**Rattus norvegicus Akr7a3 – Aldo-keto reductase family 7 member A3**

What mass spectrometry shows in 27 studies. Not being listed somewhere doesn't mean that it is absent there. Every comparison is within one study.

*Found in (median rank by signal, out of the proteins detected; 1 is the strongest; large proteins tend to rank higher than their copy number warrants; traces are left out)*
- kidney  no. 84 of 4000 (6 studies, 28 to 300)
- kidney tubules  no. 250 of 5900 (1 study)
- primary hepatocytes  no. 270 of 2200 (1 study)
- urine  no. 270 of 1900 (1 study)
- Sertoli cells  no. 480 of 4400 (1 study)
- glomerulus  no. 680 of 6200 (1 study)
- liver  no. 540 of 3300 (13 studies, middle half 340 to 580)
- liver microtissues  no. 440 of 880 (1 study)
- testis  no. 820 of 3000 (4 studies, 720 to 1300)
- colon  no. 710 of 1800 (1 study)
- cerebrospinal fluid  no. 590 of 990 (1 study)
- spermatocytes  no. 1300 of 4300 (1 study)
- spermatids  no. 1700 of 4200 (1 study)
- right ventricle  no. 2300 of 5300 (1 study)
- heart  no. 2800 of 4600 (1 study)
- neurointermediate lobe of pituitary  no. 3600 of 6800 (1 study)
- left ventricle  no. 3400 of 5400 (1 study)
- right atrium  no. 3500 of 5700 (1 study)
- left atrium  no. 3700 of 5600 (1 study)

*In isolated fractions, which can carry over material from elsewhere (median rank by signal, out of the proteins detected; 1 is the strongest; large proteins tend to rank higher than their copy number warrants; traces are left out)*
- juxtamedullary renal cortex, depleted of abundant proteins  no. 22 of 1500 (1 study)
- outer renal cortex, depleted of abundant proteins  no. 37 of 1500 (1 study)
- urine, extracellular vesicles  no. 94 of 410 (1 study)
- liver, microsomes  no. 720 of 5400 (1 study)

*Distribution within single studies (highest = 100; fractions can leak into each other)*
- kidney 100, liver 58, testis 5, lung 1, down to heart 1
- kidney 100, testis 4, lung 1

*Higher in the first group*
- liver of adult male Sprague-Dawley rats fed a standard diet | low-dose disulfiram vs control diet | 3.3× (n=8)
- liver of adult male Sprague-Dawley rats fed a standard diet | high-dose disulfiram vs control diet | 5.5× (n=8)
- liver of rats | ZSF1 obese HFpEF vs WKY control | 1.8× (n=5)

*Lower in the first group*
- liver of adult female Wistar rats | pregnancy (day 18 of gestation) vs non-pregnant | 2.4× (n=7)

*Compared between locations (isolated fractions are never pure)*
- Rattus norvegicus | brain vs liver | quantified only in liver (n=3)
- Rattus norvegicus | kidney vs lung | 120× higher (n=8, technical repeats)
- Rattus norvegicus | tubules vs glomeruli, after ex vivo perifusion | 5.3× higher (n=3)
- Rattus norvegicus | liver vs brain | 4.9× higher (n=8, technical repeats)
- Rattus norvegicus | lung vs kidney | 120× lower (n=4)
- Rattus norvegicus | testis vs kidney | 24× lower (n=4)
- Rattus norvegicus | testis vs liver | 6.2× lower (n=3)